# Dietary restriction versus ad libitum feeding in Lgr5-high intestinal stem cells of old mice

Old mice were fed ad libitum or subjected to a short period of dietary restriction. Lgr5-high intestinal stem cells were then sorted from their small-intestinal crypts and analysed by label-free proteomics. Dietary restriction is known to alter stem cell function in the gut, partly through metabolic signals such as ketone bodies.

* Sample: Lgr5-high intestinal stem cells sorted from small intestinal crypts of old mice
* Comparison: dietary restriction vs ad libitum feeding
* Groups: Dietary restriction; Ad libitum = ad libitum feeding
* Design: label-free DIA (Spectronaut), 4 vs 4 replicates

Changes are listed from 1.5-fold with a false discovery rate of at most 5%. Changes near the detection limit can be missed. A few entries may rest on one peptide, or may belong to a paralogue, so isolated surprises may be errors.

Of 4627 proteins tested, 5 were higher and 2 lower in “Dietary restriction” than in “Ad libitum”.

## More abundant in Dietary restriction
{"Gene": "Slc15a1", "Accession": "Q9JIP7", "Protein name": "Solute carrier family 15 member 1", "Fold": "4.9×"}
{"Gene": "Hspa1b/Hspa1a", "Accession": "P17879", "Protein name": "Heat shock 70 kDa protein 1B", "Fold": "4.3×"}
{"Gene": "Xdh", "Accession": "Q00519", "Protein name": "Xanthine dehydrogenase/oxidase", "Fold": "2.6×"}
{"Gene": "Cirbp", "Accession": "P60824", "Protein name": "Cold-inducible RNA-binding protein", "Fold": "2.3×"}
{"Gene": "Sult1d1", "Accession": "Q3UZZ6", "Protein name": "Sulfotransferase 1 family member D1", "Fold": "1.8×"}

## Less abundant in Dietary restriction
{"Gene": "Rbm7", "Protein id": "Q9CQT2", "Protein name": "RNA-binding protein 7", "Fold": "4.9×"}
{"Gene": "Endod1", "Protein id": "Q8C522", "Protein name": "Endonuclease domain-containing 1 protein", "Fold": "1.7×"}

The peptide transporter PepT1 (SLC15A1) rises, as do xanthine dehydrogenase and the inducible heat-shock proteins HSP70-1A/1B. Heat-shock protein induction can also arise from handling and cell sorting. Cold-inducible RNA-binding protein is also higher under restriction.